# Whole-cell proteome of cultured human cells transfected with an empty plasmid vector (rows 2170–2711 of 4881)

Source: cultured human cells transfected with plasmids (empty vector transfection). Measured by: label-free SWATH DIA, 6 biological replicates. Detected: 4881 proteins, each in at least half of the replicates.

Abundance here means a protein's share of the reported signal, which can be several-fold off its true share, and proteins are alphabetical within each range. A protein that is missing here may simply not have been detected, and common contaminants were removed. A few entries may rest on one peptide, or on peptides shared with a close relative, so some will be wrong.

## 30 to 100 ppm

| gene name | description |
| --- | --- |
| AASS | Alpha-aminoadipic semialdehyde synthase, mitochondrial |
| ABCB7 | Iron-sulfur clusters transporter ABCB7, mitochondrial |
| ABRACL | Costars family protein ABRACL |
| ACOT9 | Acyl-coenzyme A thioesterase 9, mitochondrial |
| ADK | Adenosine kinase |
| ARF5 | ADP-ribosylation factor 5 |
| ARHGAP17 | Rho GTPase-activating protein 17 |
| ARMC6 | Armadillo repeat-containing protein 6 |
| ATP1B1 | Sodium/potassium-transporting ATPase subunit beta-1 |
| ATP6V1G1 | V-type proton ATPase subunit G 1 |
| BAZ1A | Bromodomain adjacent to zinc finger domain protein 1A |
| BCKDHB | 2-oxoisovalerate dehydrogenase subunit beta, mitochondrial |
| BIRC6 | Dual E2 ubiquitin-conjugating enzyme/E3 ubiquitin-protein ligase BIRC6 |
| BLVRB | Flavin reductase (NADPH) |
| CAT | Catalase |
| CC2D1A | Coiled-coil and C2 domain-containing protein 1A |
| CCDC51 | Mitochondrial potassium channel |
| CCDC6 | Coiled-coil domain-containing protein 6 |
| CD59 | CD59 glycoprotein |
| CDK5RAP3 | CDK5 regulatory subunit-associated protein 3 |
| CHAMP1 | Chromosome alignment-maintaining phosphoprotein 1 |
| CHD1L | Chromodomain-helicase-DNA-binding protein 1-like |
| CHDH | Choline dehydrogenase, mitochondrial |
| CHLSN | Protein cholesin |
| CIP2A | Protein CIP2A |
| CLASP1 | CLIP-associating protein 1 |
| CLINT1 | Clathrin interactor 1 |
| COPS7A | COP9 signalosome complex subunit 7a |
| CPS1 | Carbamoyl-phosphate synthase [ammonia], mitochondrial |
| CTR9 | RNA polymerase-associated protein CTR9 homolog |
| CUSTOS | Protein CUSTOS |
| CYB5R1 | NADH-cytochrome b5 reductase 1 |
| DBR1 | Lariat debranching enzyme |
| DCTN4 | Dynactin subunit 4 |
| DDX31 | ATP-dependent DNA helicase DDX31 |
| DEGS1 | Sphingolipid delta(4)-desaturase DES1 |
| DHCR24 | Delta(24)-sterol reductase |
| DNAJC10 | DnaJ homolog subfamily C member 10 |
| DNAJC19 | Mitochondrial import inner membrane translocase subunit TIM14 |
| DPY30 | Protein dpy-30 homolog |
| DPYSL5 | Dihydropyrimidinase-related protein 5 |
| EARS2 | Nondiscriminating glutamyl-tRNA synthetase EARS2, mitochondrial |
| EIF2D | Eukaryotic translation initiation factor 2D |
| FAM3C | Protein FAM3C |
| FANCD2 | Fanconi anemia group D2 protein |
| GABARAPL2 | Gamma-aminobutyric acid receptor-associated protein-like 2 |
| GAK | Cyclin-G-associated kinase |
| GBF1 | Golgi-specific brefeldin A-resistance guanine nucleotide exchange factor 1 |
| GCA | Grancalcin |
| GET4 | Golgi to ER traffic protein 4 homolog |
| GFUS | GDP-L-fucose synthase |
| GGCT | Gamma-glutamylcyclotransferase |
| GMPPA | Mannose-1-phosphate guanylyltransferase regulatory subunit alpha |
| GNAI1 | Guanine nucleotide-binding protein G(i) subunit alpha-1 |
| GPATCH4 | G patch domain-containing protein 4 |
| HSD17B11 | Estradiol 17-beta-dehydrogenase 11 |
| IPO8 | Importin-8 |
| KDM2A | Lysine-specific demethylase 2A |
| KPNA4 | Importin subunit alpha-3 |
| KPNA6 | Importin subunit alpha-7 |
| LIN7C | Protein lin-7 homolog C |
| LLPH | Protein LLP homolog |
| LNPK | Endoplasmic reticulum junction formation protein lunapark |
| LPCAT1 | Lysophosphatidylcholine acyltransferase 1 |
| LRP2 | Low-density lipoprotein receptor-related protein 2 |
| LSM7 | U6 snRNA-associated Sm-like protein LSm7 |
| LUM | Lumican |
| LYPLAL1 | Lysophospholipase-like protein 1 |
| LYRM7 | Complex III assembly factor LYRM7 |
| LZIC | Protein LZIC |
| MACF1 | Microtubule-actin cross-linking factor 1, isoforms 1/2/3/4/5 |
| MAGOHB | Protein mago nashi homolog 2 |
| MAIP1 | m-AAA protease-interacting protein 1, mitochondrial |
| MARCKS | Myristoylated alanine-rich C-kinase substrate |
| MPP1 | 55 kDa erythrocyte membrane protein |
| MRGBP | MRG/MORF4L-binding protein |
| MRPL16 | Large ribosomal subunit protein uL16m |
| MRPL3 | Large ribosomal subunit protein uL3m |
| MRPL43 | Large ribosomal subunit protein mL43 |
| MRPL9 | Large ribosomal subunit protein bL9m |
| MRPS24 | Small ribosomal subunit protein uS3m |
| MT-ND1 | NADH-ubiquinone oxidoreductase chain 1 |
| MTA1 | Metastasis-associated protein MTA1 |
| MYLK2 | Myosin light chain kinase 2, skeletal/cardiac muscle |
| NCAPD3 | Condensin-2 complex subunit D3 |
| NDUFA12 | NADH dehydrogenase [ubiquinone] 1 alpha subcomplex subunit 12 |
| NDUFB7 | NADH dehydrogenase [ubiquinone] 1 beta subcomplex subunit 7 |
| NFU1 | NFU1 iron-sulfur cluster scaffold homolog, mitochondrial |
| NPC1 | NPC intracellular cholesterol transporter 1 |
| NUFIP2 | FMR1-interacting protein NUFIP2 |
| NUP58 | Nucleoporin p58/p45 |
| OCIAD1 | OCIA domain-containing protein 1 |
| OGT | UDP-N-acetylglucosamine--peptide N-acetylglucosaminyltransferase 110 kDa subunit |
| OSGEP | tRNA N6-adenosine threonylcarbamoyltransferase |
| PAK4 | Serine/threonine-protein kinase PAK 4 |
| PAPOLA | Poly(A) polymerase alpha |
| PBRM1 | Protein polybromo-1 |
| PCYOX1 | Prenylcysteine oxidase 1 |
| PHC2 | Polyhomeotic-like protein 2 |
| PLD3 | 5'-3' exonuclease PLD3 |
| PMVK | Phosphomevalonate kinase |
| PPP1CC | Serine/threonine-protein phosphatase PP1-gamma catalytic subunit |
| PPWD1 | Peptidylprolyl isomerase domain and WD repeat-containing protein 1 |
| PRCP | Lysosomal Pro-X carboxypeptidase |
| PSMF1 | Proteasome inhibitor PI31 subunit |
| PTPN12 | Tyrosine-protein phosphatase non-receptor type 12 |
| PUM1 | Pumilio homolog 1 |
| RAB3GAP1 | Rab3 GTPase-activating protein catalytic subunit |
| RAB8A | Ras-related protein Rab-8A |
| RABL6 | Rab-like protein 6 |
| RETREG3 | Reticulophagy regulator 3 |
| RMDN1 | Regulator of microtubule dynamics protein 1 |
| RNF40 | E3 ubiquitin-protein ligase BRE1B |
| RPRD2 | Regulation of nuclear pre-mRNA domain-containing protein 2 |
| RPS19BP1 | Active regulator of SIRT1 |
| RPS27 | Small ribosomal subunit protein eS27 |
| SAAL1 | Protein SAAL1 |
| SAP30BP | SAP30-binding protein |
| SCD | Stearoyl-CoA desaturase |
| SEC24D | Protein transport protein Sec24D |
| SELENOH | Selenoprotein H |
| SHMT1 | Serine hydroxymethyltransferase, cytosolic |
| SKIC3 | Superkiller complex protein 3 |
| SKIC8 | Superkiller complex protein 8 |
| SLC4A1AP | Kanadaptin |
| SMAP1 | Stromal membrane-associated protein 1 |
| SNTB2 | Beta-2-syntrophin |
| SNX27 | Sorting nexin-27 |
| SPART | Spartin |
| SPR | Sepiapterin reductase |
| SRP19 | Signal recognition particle 19 kDa protein |
| SRPK1 | SRSF protein kinase 1 |
| STIM1 | Stromal interaction molecule 1 |
| SUMF2 | Inactive C-alpha-formylglycine-generating enzyme 2 |
| SURF6 | Surfeit locus protein 6 |
| SYNJ2BP | Synaptojanin-2-binding protein |
| TAB1 | TGF-beta-activated kinase 1 and MAP3K7-binding protein 1 |
| TERF2 | Telomeric repeat-binding factor 2 |
| TK1 | Thymidine kinase, cytosolic |
| TMEM167A | Protein kish-A |
| TOR1AIP2 | Torsin-1A-interacting protein 2 |
| TPX2 | Targeting protein for Xklp2 |
| TRMT1 | tRNA (guanine(26)-N(2))-dimethyltransferase |
| TRMT61A | tRNA (adenine(58)-N(1))-methyltransferase catalytic subunit TRMT61A |
| TXLNA | Alpha-taxilin |
| UBE2C | Ubiquitin-conjugating enzyme E2 C |
| UBQLN1 | Ubiquilin-1 |
| UBXN4 | UBX domain-containing protein 4 |
| VPS13C | Intermembrane lipid transfer protein VPS13C |
| VPS25 | Vacuolar protein-sorting-associated protein 25 |
| WDHD1 | WD repeat and HMG-box DNA-binding protein 1 |
| WDR11 | WD repeat-containing protein 11 |
| WNK1 | Serine/threonine-protein kinase WNK1 |
| ZC3H14 | Zinc finger CCCH domain-containing protein 14 |

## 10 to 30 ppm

| gene name | description |
| --- | --- |
| AAGAB | Alpha- and gamma-adaptin-binding protein p34 |
| ABHD14B | Putative protein-lysine deacylase ABHD14B |
| ABRAXAS2 | BRISC complex subunit Abraxas 2 |
| ACAD11 | Acyl-CoA dehydrogenase family member 11 |
| ACADSB | Short/branched chain specific acyl-CoA dehydrogenase, mitochondrial |
| ACOX1 | Peroxisomal acyl-coenzyme A oxidase 1 |
| ACTA1 | Actin, alpha skeletal muscle |
| ACYP1 | Acylphosphatase-1 |
| ADD3 | Gamma-adducin |
| ADPRS | ADP-ribosylhydrolase ARH3 |
| AFG2A | ATPase family gene 2 protein homolog A |
| AGPAT1 | 1-acyl-sn-glycerol-3-phosphate acyltransferase alpha |
| AHCTF1 | Protein ELYS |
| AHNAK2 | Protein AHNAK2 |
| AHR | Aryl hydrocarbon receptor |
| AKAP8L | A-kinase anchor protein 8-like |
| AKT1S1 | Proline-rich AKT1 substrate 1 |
| ALDH16A1 | Aldehyde dehydrogenase family 16 member A1 |
| ANKRD17 | Ankyrin repeat domain-containing protein 17 |
| ANKRD44 | Serine/threonine-protein phosphatase 6 regulatory ankyrin repeat subunit B |
| AP1S1 | AP-1 complex subunit sigma-1A |
| AP1S2 | AP-1 complex subunit sigma-2 |
| AP3S1 | AP-3 complex subunit sigma-1 |
| ARFIP2 | Arfaptin-2 |
| ARGLU1 | Arginine and glutamate-rich protein 1 |
| ARL3 | ADP-ribosylation factor-like protein 3 |
| ARL8B | ADP-ribosylation factor-like protein 8B |
| ARMC10 | Armadillo repeat-containing protein 10 |
| ARMT1 | Damage-control phosphatase ARMT1 |
| ASPSCR1 | Tether containing UBX domain for GLUT4 |
| ATAD1 | Outer mitochondrial transmembrane helix translocase |
| ATG7 | Ubiquitin-like modifier-activating enzyme ATG7 |
| ATG9A | Autophagy-related protein 9A |
| ATP6AP1 | V-type proton ATPase subunit S1 |
| ATP6V0A1 | V-type proton ATPase 116 kDa subunit a 1 |
| BCL2L13 | Bcl-2-like protein 13 |
| BDH2 | Dehydrogenase/reductase SDR family member 6 |
| BPTF | Nucleosome-remodeling factor subunit BPTF |
| BRD3 | Bromodomain-containing protein 3 |
| BRK1 | Protein BRICK1 |
| BTD | Biotinidase |
| C15orf40 | UPF0235 protein C15orf40 |
| CAMK2D | Calcium/calmodulin-dependent protein kinase type II subunit delta |
| CBL | E3 ubiquitin-protein ligase CBL |
| CBR3 | Carbonyl reductase [NADPH] 3 |
| CCDC137 | Coiled-coil domain-containing protein 137 |
| CCDC22 | Coiled-coil domain-containing protein 22 |
| CCNB1 | G2/mitotic-specific cyclin-B1 |
| CD276 | CD276 antigen |
| CDC123 | Translation initiation factor eIF2 assembly protein |
| CDH2 | Cadherin-2 |
| CDV3 | Protein CDV3 homolog |
| CERS2 | Ceramide synthase 2 |
| CHID1 | Chitinase domain-containing protein 1 |
| CHMP5 | Charged multivesicular body protein 5 |
| CHP1 | Calcineurin B homologous protein 1 |
| CHUK | Inhibitor of nuclear factor kappa-B kinase subunit alpha |
| CIAO1 | Probable cytosolic iron-sulfur protein assembly protein CIAO1 |
| CIAO2B | Cytosolic iron-sulfur assembly component 2B |
| CKM | Creatine kinase M-type |
| CLIP1 | CAP-Gly domain-containing linker protein 1 |
| CLN6 | Ceroid-lipofuscinosis neuronal protein 6 |
| CLPTM1 | Putative lipid scramblase CLPTM1 |
| CMBL | Carboxymethylenebutenolidase homolog |
| CMSS1 | Protein CMSS1 |
| COG1 | Conserved oligomeric Golgi complex subunit 1 |
| COPS7B | COP9 signalosome complex subunit 7b |
| COQ9 | Ubiquinone biosynthesis protein COQ9, mitochondrial |
| COX20 | Cytochrome c oxidase assembly protein COX20, mitochondrial |
| CREB1 | Cyclic AMP-responsive element-binding protein 1 |
| CSNK1A1 | Casein kinase I isoform alpha |
| CTCF | Transcriptional repressor CTCF |
| CUTC | Copper homeostasis protein cutC homolog |
| CWC15 | Spliceosome-associated protein CWC15 homolog |
| CWC22 | Pre-mRNA-splicing factor CWC22 homolog |
| CWF19L1 | CWF19-like protein 1 |
| CXorf38 | Uncharacterized protein CXorf38 |
| CYB5A | Cytochrome b5 |
| CYB5B | Cytochrome b5 type B |
| DACH1 | Dachshund homolog 1 |
| DAXX | Death domain-associated protein 6 |
| DCTN5 | Dynactin subunit 5 |
| DDX49 | Probable ATP-dependent RNA helicase DDX49 |
| DERA | Deoxyribose-phosphate aldolase |
| DHRS7B | Dehydrogenase/reductase SDR family member 7B |
| DIDO1 | Death-inducer obliterator 1 |
| DNAJB4 | DnaJ homolog subfamily B member 4 |
| DNAJC13 | DnaJ homolog subfamily C member 13 |
| DNAJC3 | DnaJ homolog subfamily C member 3 |
| DNASE2 | Deoxyribonuclease-2-alpha |
| DOCK8 | Dedicator of cytokinesis protein 8 |
| DOHH | Deoxyhypusine hydroxylase |
| DPF2 | Zinc finger protein ubi-d4 |
| DTD1 | D-aminoacyl-tRNA deacylase 1 |
| DUSP12 | Dual specificity protein phosphatase 12 |
| DYNLL2 | Dynein light chain 2, cytoplasmic |
| DYNLRB1 | Dynein light chain roadblock-type 1 |
| DYNLT1 | Dynein light chain Tctex-type 1 |
| ECSIT | Evolutionarily conserved signaling intermediate in Toll pathway, mitochondrial |
| EFL1 | Elongation factor-like GTPase 1 |
| EIF2B5 | Translation initiation factor eIF2B subunit epsilon |
| EIF4E2 | Eukaryotic translation initiation factor 4E type 2 |
| EIF4G3 | Eukaryotic translation initiation factor 4 gamma 3 |
| ELMOD2 | ELMO domain-containing protein 2 |
| EMC3 | ER membrane protein complex subunit 3 |
| EMC7 | Endoplasmic reticulum membrane protein complex subunit 7 |
| ENOPH1 | Enolase-phosphatase E1 |
| ERAL1 | GTPase Era, mitochondrial |
| ERLIN1 | Erlin-1 |
| ESF1 | ESF1 homolog |
| EXOC2 | Exocyst complex component 2 |
| EXOC3 | Exocyst complex component 3 |
| EXOC4 | Exocyst complex component 4 |
| FADD | FAS-associated death domain protein |
| FAF1 | FAS-associated factor 1 |
| FAHD1 | Oxaloacetate tautomerase FAHD1, mitochondrial |
| FAHD2A | Oxaloacetate tautomerase FAHD2A, mitochondrial |
| FAM50A | Protein FAM50A |
| FASTKD2 | FAST kinase domain-containing protein 2, mitochondrial |
| FASTKD5 | FAST kinase domain-containing protein 5, mitochondrial |
| FBXO7 | F-box only protein 7 |
| FDFT1 | Squalene synthase |
| FECH | Ferrochelatase, mitochondrial |
| FMR1 | Fragile X messenger ribonucleoprotein 1 |
| FNTA | Protein farnesyltransferase/geranylgeranyltransferase type-1 subunit alpha |
| GCLC | Glutamate--cysteine ligase catalytic subunit |
| GIPC1 | PDZ domain-containing protein GIPC1 |
| GLE1 | mRNA export factor GLE1 |
| GM2A | Ganglioside GM2 activator |
| GNAI2 | Guanine nucleotide-binding protein G(i) subunit alpha-2 |
| GNAQ | Guanine nucleotide-binding protein G(q) subunit alpha |
| GOLGA2 | Golgin subfamily A member 2 |
| GOLGB1 | Golgin subfamily B member 1 |
| GOLT1B | Vesicle transport protein GOT1B |
| GPD1L | Glycerol-3-phosphate dehydrogenase 1-like protein |
| GPHN | Gephyrin |
| GPT2 | Alanine aminotransferase 2 |
| GPX4 | Phospholipid hydroperoxide glutathione peroxidase GPX4 |
| GRN | Progranulin |
| GSTZ1 | Maleylacetoacetate isomerase |
| GTF2A1 | Transcription initiation factor IIA subunit 1 |
| H2AC21 | Histone H2A type 2-B |
| HACL1 | 2-hydroxyacyl-CoA lyase 1 |
| HEATR6 | HEAT repeat-containing protein 6 |
| HIP1 | Huntingtin-interacting protein 1 |
| HIP1R | Huntingtin-interacting protein 1-related protein |
| HMBS | Porphobilinogen deaminase |
| HSD17B7 | 3-keto-steroid reductase/17-beta-hydroxysteroid dehydrogenase 7 |
| HSPA13 | Heat shock 70 kDa protein 13 |
| HSPB1 | Heat shock protein beta-1 |
| IBA57 | Iron-sulfur cluster assembly factor IBA57, mitochondrial |
| IKBKG | NF-kappa-B essential modulator |
| ILK | Scaffold protein ILK |
| IMP4 | U3 small nucleolar ribonucleoprotein protein IMP4 |
| INCENP | Inner centromere protein |
| INTS1 | Integrator complex subunit 1 |
| ISCA2 | Iron-sulfur cluster assembly 2 homolog, mitochondrial |
| ISCU | Iron-sulfur cluster assembly enzyme ISCU |
| ISYNA1 | Inositol-3-phosphate synthase 1 |
| IVD | Isovaleryl-CoA dehydrogenase, mitochondrial |
| JMJD6 | Bifunctional arginine demethylase and lysyl-hydroxylase JMJD6 |
| KCNAB2 | Voltage-gated potassium channel subunit beta-2 |
| KHDRBS3 | KH domain-containing, RNA-binding, signal transduction-associated protein 3 |
| KIAA1217 | Sickle tail protein homolog |
| KIF13B | Kinesin-like protein KIF13B |
| KLC1 | Kinesin light chain 1 |
| KNOP1 | Lysine-rich nucleolar protein 1 |
| KNTC1 | Kinetochore-associated protein 1 |
| KRT18 | Keratin, type I cytoskeletal 18 |
| LAMTOR5 | Ragulator complex protein LAMTOR5 |
| LARP4 | La-related protein 4 |
| LARP4B | La-related protein 4B |
| LASP1 | LIM and SH3 domain protein 1 |
| LCMT1 | Leucine carboxyl methyltransferase 1 |
| LRPAP1 | Alpha-2-macroglobulin receptor-associated protein |
| LRWD1 | Leucine-rich repeat and WD repeat-containing protein 1 |
| LSM1 | U6 snRNA-associated Sm-like protein LSm1 |
| LSM6 | U6 snRNA-associated Sm-like protein LSm6 |
| LSP1 | Lymphocyte-specific protein 1 |
| LY75 | Lymphocyte antigen 75 |
| LYPLA2 | Acyl-protein thioesterase 2 |
| MAD1L1 | Mitotic spindle assembly checkpoint protein MAD1 |
| MAGT1 | Dolichyl-diphosphooligosaccharide--protein glycosyltransferase subunit MAGT1 |
| MAP2K6 | Dual specificity mitogen-activated protein kinase kinase 6 |
| MAP7D1 | MAP7 domain-containing protein 1 |
| MAPKAPK2 | MAP kinase-activated protein kinase 2 |
| MARK2 | Serine/threonine-protein kinase MARK2 |
| MAVS | Mitochondrial antiviral-signaling protein |
| MCAT | Malonyl-CoA-acyl carrier protein transacylase, mitochondrial |
| MCRIP1 | Mapk-regulated corepressor-interacting protein 1 |
| MED4 | Mediator of RNA polymerase II transcription subunit 4 |
| METAP2 | Methionine aminopeptidase 2 |
| METTL1 | tRNA (guanine-N(7)-)-methyltransferase |
| METTL13 | eEF1A lysine and N-terminal methyltransferase |
| MFAP1 | Microfibrillar-associated protein 1 |
| MMGT1 | ER membrane protein complex subunit 5 |
| MOB4 | MOB-like protein phocein |
| MON2 | Protein MON2 homolog |
| MRPL17 | Large ribosomal subunit protein bL17m |
| MRPL18 | Large ribosomal subunit protein uL18m |
| MRPL2 | Large ribosomal subunit protein uL2m |
| MRPL22 | Large ribosomal subunit protein uL22m |
| MRPL27 | Large ribosomal subunit protein bL27m |
| MRPL54 | Large ribosomal subunit protein mL54 |
| MRPS12 | Small ribosomal subunit protein uS12m |
| MRPS18B | Small ribosomal subunit protein mS40 |
| MRPS18C | Small ribosomal subunit protein bS18m |
| MRPS30 | Large ribosomal subunit protein mL65 |
| MRPS6 | Small ribosomal subunit protein bS6m |
| MSH3 | DNA mismatch repair protein Msh3 |
| MSI1 | RNA-binding protein Musashi homolog 1 |
| MTFP1 | Mitochondrial fission process protein 1 |
| MTIF2 | Translation initiation factor IF-2, mitochondrial |
| MVD | Diphosphomevalonate decarboxylase |
| MYO1D | Unconventional myosin-Id |
| MZT2B | Mitotic-spindle organizing protein 2B |
| NAA20 | N-alpha-acetyltransferase 20 |
| NACA4P | Putative nascent polypeptide-associated complex subunit alpha-like protein |
| NARS2 | Asparaginyl-tRNA synthetase |
| NCAPG2 | Condensin-2 complex subunit G2 |
| NCBP2 | Nuclear cap-binding protein subunit 2 |
| NCEH1 | Neutral cholesterol ester hydrolase 1 |
| NDRG3 | Protein NDRG3 |
| NDUFB1 | NADH dehydrogenase [ubiquinone] 1 beta subcomplex subunit 1 |
| NDUFB11 | NADH dehydrogenase [ubiquinone] 1 beta subcomplex subunit 11, mitochondrial |
| NDUFB3 | NADH dehydrogenase [ubiquinone] 1 beta subcomplex subunit 3 |
| NDUFB9 | NADH dehydrogenase [ubiquinone] 1 beta subcomplex subunit 9 |
| NEMF | Ribosome quality control complex subunit NEMF |
| NF2 | Merlin |
| NFKB1 | Nuclear factor NF-kappa-B p105 subunit |
| NFYB | Nuclear transcription factor Y subunit beta |
| NIBAN2 | Protein Niban 2 |
| NISCH | Nischarin |
| NPTN | Neuroplastin |
| NRF1 | Nuclear respiratory factor 1 |
| NRM | Nurim |
| NTMT1 | N-terminal Xaa-Pro-Lys N-methyltransferase 1 |
| NUBPL | Iron-sulfur cluster transfer protein NUBPL |
| NUCB1 | Nucleobindin-1 |
| NUCKS1 | Nuclear ubiquitous casein and cyclin-dependent kinase substrate 1 |
| NUDT16 | U8 snoRNA-decapping enzyme |
| NUDT19 | Acyl-coenzyme A diphosphatase NUDT19 |
| OGFR | Opioid growth factor receptor |
| ORC5 | Origin recognition complex subunit 5 |
| OSBPL11 | Oxysterol-binding protein-related protein 11 |
| OVCA2 | Esterase OVCA2 |
| OXR1 | Oxidation resistance protein 1 |
| PACSIN3 | Protein kinase C and casein kinase substrate in neurons protein 3 |
| PAK1 | Serine/threonine-protein kinase PAK 1 |
| PAK1IP1 | p21-activated protein kinase-interacting protein 1 |
| PALS1 | Protein PALS1 |
| PANX1 | Pannexin-1 |
| PARN | Poly(A)-specific ribonuclease PARN |
| PAXBP1 | PAX3- and PAX7-binding protein 1 |
| PBDC1 | Protein PBDC1 |
| PCM1 | Pericentriolar material 1 protein |
| PDCD2L | Programmed cell death protein 2-like |
| PDCL3 | Phosducin-like protein 3 |
| PDK3 | [Pyruvate dehydrogenase (acetyl-transferring)] kinase isozyme 3, mitochondrial |
| PDLIM7 | PDZ and LIM domain protein 7 |
| PELO | Protein pelota homolog |
| PHF3 | PHD finger protein 3 |
| PIGK | GPI-anchor transamidase |
| PIH1D1 | PIH1 domain-containing protein 1 |
| PIP4K2C | Phosphatidylinositol 5-phosphate 4-kinase type-2 gamma |
| PLK1 | Serine/threonine-protein kinase PLK1 |
| PNKP | Bifunctional polynucleotide phosphatase/kinase |
| POLE | DNA polymerase epsilon catalytic subunit A |
| POLR2H | DNA-directed RNA polymerases I, II, and III subunit RPABC3 |
| PPOX | Protoporphyrinogen oxidase |
| PPP1R14B | Protein phosphatase 1 regulatory subunit 14B |
| PPP2R1B | Serine/threonine-protein phosphatase 2A 65 kDa regulatory subunit A beta isoform |
| PPP2R5C | Serine/threonine-protein phosphatase 2A 56 kDa regulatory subunit gamma isoform |
| PPP2R5D | Serine/threonine-protein phosphatase 2A 56 kDa regulatory subunit delta isoform |
| PPP4C | Serine/threonine-protein phosphatase 4 catalytic subunit |
| PPP6R3 | Serine/threonine-protein phosphatase 6 regulatory subunit 3 |
| PRKAG1 | 5'-AMP-activated protein kinase subunit gamma-1 |
| PRKCI | Protein kinase C iota type |
| PRPF38B | Pre-mRNA-splicing factor 38B |
| PRRC2C | Protein PRRC2C |
| PSMD10 | 26S proteasome non-ATPase regulatory subunit 10 |
| PSMG2 | Proteasome assembly chaperone 2 |
| PTGFRN | Prostaglandin F2 receptor negative regulator |
| PTMS | Parathymosin |
| PTPN13 | Tyrosine-protein phosphatase non-receptor type 13 |
| PTPN23 | Tyrosine-protein phosphatase non-receptor type 23 |
| RAB18 | Ras-related protein Rab-18 |
| RAB35 | Ras-related protein Rab-35 |
| RABGGTB | Geranylgeranyl transferase type-2 subunit beta |
| RAP2B | Ras-related protein Rap-2b |
| RBM19 | Probable RNA-binding protein 19 |
| RBM22 | Pre-mRNA-splicing factor RBM22 |
| REXO2 | Oligoribonuclease, mitochondrial |
| RFT1 | Man(5)GlcNAc(2)-PP-dolichol translocation protein RFT1 |
| RHOT1 | Mitochondrial Rho GTPase 1 |
| RNF114 | E3 ubiquitin-protein ligase RNF114 |
| RNF2 | E3 ubiquitin-protein ligase RING2 |
| RNMT | mRNA cap guanine-N(7) methyltransferase |
| ROCK1 | Rho-associated protein kinase 1 |
| ROCK2 | Rho-associated protein kinase 2 |
| ROMO1 | Reactive oxygen species modulator 1 |
| RPP25L | Ribonuclease P protein subunit p25-like protein |
| RRP8 | Ribosomal RNA-processing protein 8 |
| SCAMP1 | Secretory carrier-associated membrane protein 1 |
| SCAMP2 | Secretory carrier-associated membrane protein 2 |
| SCCPDH | Saccharopine dehydrogenase-like oxidoreductase |
| SCOC | Short coiled-coil protein |
| SCPEP1 | Retinoid-inducible serine carboxypeptidase |
| SEC16A | Protein transport protein Sec16A |
| SEC24B | Protein transport protein Sec24B |
| SEC62 | Translocation protein SEC62 |
| SELENOF | Selenoprotein F |
| SEPTIN11 | Septin-11 |
| SEPTIN6 | Septin-6 |
| SEPTIN8 | Septin-8 |
| SERPINB5 | Serpin B5 |
| SF3B5 | Splicing factor 3B subunit 5 |
| SGPL1 | Sphingosine-1-phosphate lyase 1 |
| SH3BP1 | SH3 domain-binding protein 1 |
| SH3GLB1 | Endophilin-B1 |
| SHKBP1 | SH3KBP1-binding protein 1 |
| SIGMAR1 | Sigma non-opioid intracellular receptor 1 |
| SLC1A3 | Excitatory amino acid transporter 1 |
| SLC25A22 | Mitochondrial glutamate carrier 1 |
| SLC7A5 | Large neutral amino acids transporter small subunit 1 |
| SMAP2 | Stromal membrane-associated protein 2 |
| SMARCA1 | SWI/SNF-related matrix-associated actin-dependent regulator of chromatin subfamily A member 1 |
| SMARCAD1 | SWI/SNF-related matrix-associated actin-dependent regulator of chromatin subfamily A containing DEAD/H box 1 |
| SNAP29 | Synaptosomal-associated protein 29 |
| SNCA | Alpha-synuclein |
| SNRPB2 | U2 small nuclear ribonucleoprotein B'' |
| SOAT1 | Sterol O-acyltransferase 1 |
| SPC24 | Kinetochore protein Spc24 |
| SPTLC2 | Serine palmitoyltransferase 2 |
| SREK1 | Splicing regulatory glutamine/lysine-rich protein 1 |
| SSNA1 | Microtubule nucleation factor SSNA1 |
| SSU72 | RNA polymerase II subunit A C-terminal domain phosphatase SSU72 |
| STAM | Signal transducing adapter molecule 1 |
| STAMBP | STAM-binding protein |
| STK10 | Serine/threonine-protein kinase 10 |
| SYNGR2 | Synaptogyrin-2 |
| TASOR | Protein TASOR |
| TDRD7 | Tudor domain-containing protein 7 |
| TELO2 | Telomere length regulation protein TEL2 homolog |
| THEM6 | Protein THEM6 |
| THOC5 | THO complex subunit 5 |
| THUMPD3 | tRNA (guanine(6)-N(2))-methyltransferase THUMP3 |
| TIA1 | Cytotoxic granule associated RNA binding protein TIA1 |
| TIMM8B | Mitochondrial import inner membrane translocase subunit Tim8 B |
| TIMM9 | Mitochondrial import inner membrane translocase subunit Tim9 |
| TLE3 | Transducin-like enhancer protein 3 |
| TMA7 | Translation machinery-associated protein 7 |
| TMED1 | Transmembrane emp24 domain-containing protein 1 |
| TMED4 | Transmembrane emp24 domain-containing protein 4 |
| TMEM126A | Transmembrane protein 126A |
| TMEM205 | Transmembrane protein 205 |
| TMEM214 | Transmembrane protein 214 |
| TMEM65 | Transmembrane protein 65 |
| TMSB10 | Thymosin beta-10 |
| TMX2 | Thioredoxin-related transmembrane protein 2 |
| TOM1 | Target of Myb1 membrane trafficking protein |
| TOMM20 | Mitochondrial import receptor subunit TOM20 homolog |
| TP53RK | EKC/KEOPS complex subunit TP53RK |
| TRIM33 | E3 ubiquitin-protein ligase TRIM33 |
| TSR2 | Pre-rRNA-processing protein TSR2 homolog |
| TTC38 | Tetratricopeptide repeat protein 38 |
| TUBG1 | Tubulin gamma-1 chain |
| UBE2E1 | Ubiquitin-conjugating enzyme E2 E1 |
| UBE2G2 | Ubiquitin-conjugating enzyme E2 G2 |
| UBE2V2 | Ubiquitin-conjugating enzyme E2 variant 2 |
| UBE3A | Ubiquitin-protein ligase E3A |
| UBLCP1 | Ubiquitin-like domain-containing CTD phosphatase 1 |
| UBQLN2 | Ubiquilin-2 |
| UBXN7 | UBX domain-containing protein 7 |
| UPF3B | Regulator of nonsense transcripts 3B |
| UTP3 | Something about silencing protein 10 |
| VARS2 | Valine--tRNA ligase, mitochondrial |
| VPS13D | Intermembrane lipid transfer protein VPS13D |
| VPS36 | Vacuolar protein-sorting-associated protein 36 |
| WASHC4 | WASH complex subunit 4 |
| WDR62 | WD repeat-containing protein 62 |
| WDR74 | WD repeat-containing protein 74 |
| WRNIP1 | ATPase WRNIP1 |
| XPNPEP3 | Xaa-Pro aminopeptidase 3 |
| ZNF346 | Zinc finger protein 346 |
| ZNF598 | E3 ubiquitin-protein ligase ZNF598 |
| ZNF706 | Zinc finger protein 706 |
| ZRANB2 | Zinc finger Ran-binding domain-containing protein 2 |